E3 ubiquitin-protein ligase RNF133 (RNF133), Homo sapiens

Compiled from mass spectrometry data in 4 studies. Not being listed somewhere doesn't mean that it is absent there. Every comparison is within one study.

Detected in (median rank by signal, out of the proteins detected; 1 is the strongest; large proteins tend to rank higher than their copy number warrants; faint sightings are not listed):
MO3.13 cells | no. 870 of 1700 (1 study)
sperm | no. 4400 of 6800 (2 studies, 3400 to 5300)

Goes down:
human induced pluripotent stem cells 201B7 vs human dermal fibroblasts HDF1388 in culture; iPSC 201B7 vs parental dermal fibroblasts: quantified only in Fibroblasts (n=3)